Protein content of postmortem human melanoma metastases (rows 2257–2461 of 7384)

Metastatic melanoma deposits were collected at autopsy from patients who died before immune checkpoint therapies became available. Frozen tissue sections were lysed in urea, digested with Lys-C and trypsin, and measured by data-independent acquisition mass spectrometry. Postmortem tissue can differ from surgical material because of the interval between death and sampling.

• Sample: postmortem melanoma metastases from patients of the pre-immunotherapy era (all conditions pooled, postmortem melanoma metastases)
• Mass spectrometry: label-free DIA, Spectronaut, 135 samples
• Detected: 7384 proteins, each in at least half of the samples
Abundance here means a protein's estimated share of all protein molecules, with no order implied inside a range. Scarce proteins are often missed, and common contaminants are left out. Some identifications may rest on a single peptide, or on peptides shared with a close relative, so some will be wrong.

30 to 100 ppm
• ACADS Short-chain specific acyl-CoA dehydrogenase, mitochondrial
• ACBD3 Golgi resident protein GCP60
• ACYP1 Acylphosphatase-1
• ADISSP Adipose-secreted signaling protein
• ADK Adenosine kinase
• ADRM1 Proteasomal ubiquitin receptor ADRM1
• AGFG1 Arf-GAP domain and FG repeat-containing protein 1
• AGK Acylglycerol kinase, mitochondrial
• AGO3 Protein argonaute-3
• AP3B2 AP-3 complex subunit beta-2
• AP3S1 AP-3 complex subunit sigma-1
• ARFIP1 Arfaptin-1
• ARHGAP18 Rho GTPase-activating protein 18
• ARHGEF6 Rho guanine nucleotide exchange factor 6
• ARL2 ADP-ribosylation factor-like protein 2
• ARMCX3 Armadillo repeat-containing X-linked protein 3
• ASL Argininosuccinate lyase
• ASS1 Argininosuccinate synthase
• ATP13A1 Endoplasmic reticulum transmembrane helix translocase
• ATP2B1 Plasma membrane calcium-transporting ATPase 1
• BCAP29 B-cell receptor-associated protein 29
• BCKDHB 2-oxoisovalerate dehydrogenase subunit beta, mitochondrial
• BCL2L13 Bcl-2-like protein 13
• BPGM Bisphosphoglycerate mutase
• BPHL Serine hydrolase BPHL
• C11orf54 Ester hydrolase C11orf54
• CAV2 Caveolin-2
• CAVIN2 Caveolae-associated protein 2
• CBR3 Carbonyl reductase [NADPH] 3
• CCDC47 PAT complex subunit CCDC47
• CELF1 CUGBP Elav-like family member 1
• CEP250 Centrosome-associated protein CEP250
• CES1 Liver carboxylesterase 1
• CFHR2 Complement factor H-related protein 2
• CHMP2A Charged multivesicular body protein 2a
• CLPB Mitochondrial disaggregase
• CNRIP1 CB1 cannabinoid receptor-interacting protein 1
• COPS6 COP9 signalosome complex subunit 6
• COPS7B COP9 signalosome complex subunit 7b
• CORO2B Coronin-2B
• COX17 Cytochrome c oxidase copper chaperone
• CPB2 Carboxypeptidase B2
• CPS1 Carbamoyl-phosphate synthase [ammonia], mitochondrial
• CPSF4 Cleavage and polyadenylation specificity factor subunit 4
• CPSF6 Cleavage and polyadenylation specificity factor subunit 6
• CPT1A Carnitine O-palmitoyltransferase 1, liver isoform
• CREB1 Cyclic AMP-responsive element-binding protein 1
• CRIP1 Cysteine-rich protein 1
• CSNK1A1 Casein kinase I isoform alpha
• CSTF2 Cleavage stimulation factor subunit 2
• DAG1 Dystroglycan 1
• DCTN3 Dynactin subunit 3
• DDX18 ATP-dependent RNA helicase DDX18
• DENND2B DENN domain-containing protein 2B
• DHX30 ATP-dependent RNA helicase DHX30
• DMAC1 Distal membrane-arm assembly complex protein 1
• DYNLT3 Dynein light chain Tctex-type 3
• EBNA1BP2 Probable rRNA-processing protein EBP2
• ECI2 Enoyl-CoA delta isomerase 2
• EFHD2 EF-hand domain-containing protein D2
• EFL1 Elongation factor-like GTPase 1
• EIF2AK2 Interferon-induced, double-stranded RNA-activated protein kinase
• ELP1 Elongator complex protein 1
• ENAH Protein enabled homolog
• FBLN5 Fibulin-5
• FBP1 Fructose-1,6-bisphosphatase 1
• FBXL19 F-box/LRR-repeat protein 19
• FLII Protein flightless-1 homolog
• GABARAP Gamma-aminobutyric acid receptor-associated protein
• GCDH Glutaryl-CoA dehydrogenase, mitochondrial
• GCN1 Stalled ribosome sensor GCN1
• GFM1 Elongation factor G, mitochondrial
• GGT5 Glutathione hydrolase 5 proenzyme
• GNB4 Guanine nucleotide-binding protein subunit beta-4
• GNG7 Guanine nucleotide-binding protein G(I)/G(S)/G(O) subunit gamma-7
• GUK1 Guanylate kinase
• H6PD GDH/6PGL endoplasmic bifunctional protein
• HSD17B11 Estradiol 17-beta-dehydrogenase 11
• HTRA2 Serine protease HTRA2, mitochondrial
• IGF2R Cation-independent mannose-6-phosphate receptor
• IGFBP7 Insulin-like growth factor-binding protein 7
• IGHV3-7 Immunoglobulin heavy variable 3-7
• IGLV3-19 Immunoglobulin lambda variable 3-19
• IPO9 Importin-9
• ISOC2 Isochorismatase domain-containing protein 2
• ISYNA1 Inositol-3-phosphate synthase 1
• ITGB2 Integrin beta-2
• JPT1 Jupiter microtubule associated homolog 1
• KDSR 3-ketodihydrosphingosine reductase
• KPNA3 Importin subunit alpha-4
• KPNA4 Importin subunit alpha-3
• LAMA3 Laminin subunit alpha-3
• LAMB2 Laminin subunit beta-2
• LAMTOR2 Ragulator complex protein LAMTOR2
• LARP1 La-related protein 1
• LBR Delta(14)-sterol reductase LBR
• LIPA Lysosomal acid lipase/cholesteryl ester hydrolase
• LMCD1 LIM and cysteine-rich domains protein 1
• LSG1 Large subunit GTPase 1 homolog
• LSP1 Lymphocyte-specific protein 1
• LTBP2 Latent-transforming growth factor beta-binding protein 2
• MAD1L1 Mitotic spindle assembly checkpoint protein MAD1
• MBOAT7 Membrane-bound acylglycerophosphatidylinositol O-acyltransferase MBOAT7
• MCM6 DNA replication licensing factor MCM6
• MGP Matrix Gla protein
• MICOS13 MICOS complex subunit MIC13
• MIEN1 Migration and invasion enhancer 1
• MMP14 Matrix metalloproteinase-14
• MRPL38 Large ribosomal subunit protein mL38
• MRPS34 Small ribosomal subunit protein mS34
• MT-ND6 NADH-ubiquinone oxidoreductase chain 6
• MXRA7 Matrix-remodeling-associated protein 7
• NAA16 N-alpha-acetyltransferase 16, NatA auxiliary subunit
• NCSTN Nicastrin
• NDUFA6 NADH dehydrogenase [ubiquinone] 1 alpha subcomplex subunit 6
• NDUFC2 NADH dehydrogenase [ubiquinone] 1 subunit C2
• NENF Neudesin
• NOLC1 Nucleolar and coiled-body phosphoprotein 1
• NQO1 NAD(P)H dehydrogenase [quinone] 1
• NRBP1 Nuclear receptor-binding protein
• NSUN2 RNA cytosine C(5)-methyltransferase NSUN2
• OAT Ornithine aminotransferase, mitochondrial
• OSGEP tRNA N6-adenosine threonylcarbamoyltransferase
• PBDC1 Protein PBDC1
• PBXIP1 Pre-B-cell leukemia transcription factor-interacting protein 1
• PC Pyruvate carboxylase, mitochondrial
• PDPR Pyruvate dehydrogenase phosphatase regulatory subunit, mitochondrial
• PDXDC1 Pyridoxal-dependent decarboxylase domain-containing protein 1
• PECAM1 Platelet endothelial cell adhesion molecule
• PEX19 Peroxisomal biogenesis factor 19
• PFDN4 Prefoldin subunit 4
• PFKFB2 6-phosphofructo-2-kinase/fructose-2,6-bisphosphatase 2
• PIN4 Peptidyl-prolyl cis-trans isomerase NIMA-interacting 4
• PLBD2 Putative phospholipase B-like 2
• PLEKHF2 Pleckstrin homology domain-containing family F member 2
• PLOD2 Procollagen-lysine,2-oxoglutarate 5-dioxygenase 2
• PLTP Phospholipid transfer protein
• POLR2E DNA-directed RNA polymerases I, II, and III subunit RPABC1
• POLR2H DNA-directed RNA polymerases I, II, and III subunit RPABC3
• PON2 Serum paraoxonase/arylesterase 2
• PPAT Amidophosphoribosyltransferase
• PPBP Platelet basic protein
• PPME1 Protein phosphatase methylesterase 1
• PPP1R12A Protein phosphatase 1 regulatory subunit 12A
• PPP3CA Protein phosphatase 3 catalytic subunit alpha
• PRKRA Interferon-inducible double-stranded RNA-dependent protein kinase activator A
• PRPF31 U4/U6 small nuclear ribonucleoprotein Prp31
• PSMB10 Proteasome subunit beta type-10
• PUM2 Pumilio homolog 2
• QPCTL Glutaminyl-peptide cyclotransferase-like protein
• RAB11FIP1 Rab11 family-interacting protein 1
• RAE1 mRNA export factor RAE1
• RANGAP1 Ran GTPase-activating protein 1
• RAP1GDS1 Rap1 GTPase-GDP dissociation stimulator 1
• RARRES1 Retinoic acid receptor responder protein 1
• RBBP7 Histone-binding protein RBBP7
• RCN3 Reticulocalbin-3
• RENBP N-acylglucosamine 2-epimerase
• REXO2 Oligoribonuclease, mitochondrial
• RPF2 Ribosome production factor 2 homolog
• RPL26L1 Ribosomal protein uL24-like
• RTCA RNA 3'-terminal phosphate cyclase
• SAA1 Serum amyloid A-1 protein
• SCFD1 Sec1 family domain-containing protein 1
• SERPINA6 Corticosteroid-binding globulin
• SERPINB9 Serpin B9
• SF3A3 Splicing factor 3A subunit 3
• SF3B6 Splicing factor 3B subunit 6
• SH3GLB2 Endophilin-B2
• SON Protein SON
• SPAG9 C-Jun-amino-terminal kinase-interacting protein 4
• SPRYD4 SPRY domain-containing protein 4
• SPTLC1 Serine palmitoyltransferase 1
• STK26 Serine/threonine-protein kinase 26
• TAP1 Antigen peptide transporter 1
• TBC1D22B TBC1 domain family member 22B
• TBCK TBC domain-containing protein kinase-like protein
• TGOLN2 Trans-Golgi network integral membrane protein 2
• TIA1 Cytotoxic granule associated RNA binding protein TIA1
• TIMM8B Mitochondrial import inner membrane translocase subunit Tim8 B
• TLE4 Transducin-like enhancer protein 4
• TMED1 Transmembrane emp24 domain-containing protein 1
• TPP2 Tripeptidyl-peptidase 2
• TRIP11 Thyroid receptor-interacting protein 11
• TRPV2 Transient receptor potential cation channel subfamily V member 2
• TSPAN6 Tetraspanin-6
• TTLL12 Tubulin--tyrosine ligase-like protein 12
• TUBA1C Tubulin alpha-1C chain
• UBA5 Ubiquitin-like modifier-activating enzyme 5
• UBA52 Ubiquitin-ribosomal protein eL40 fusion protein
• UBA6 Ubiquitin-like modifier-activating enzyme 6
• UBE2H Ubiquitin-conjugating enzyme E2 H
• UCHL3 Ubiquitin carboxyl-terminal hydrolase isozyme L3
• UFSP2 Ufm1-specific protease 2
• UNC13B Protein unc-13 homolog B
• UPP1 Uridine phosphorylase 1
• VWF von Willebrand factor
• WDR91 WD repeat-containing protein 91
• XRN2 5'-3' exoribonuclease 2
• YIF1A Protein YIF1A
• ZC3H12C Probable ribonuclease ZC3H12C
• ZC3HAV1 Zinc finger CCCH-type antiviral protein 1
• ZGPAT Zinc finger CCCH-type with G patch domain-containing protein
• ZNF512 Zinc finger protein 512
• ZNF706 Zinc finger protein 706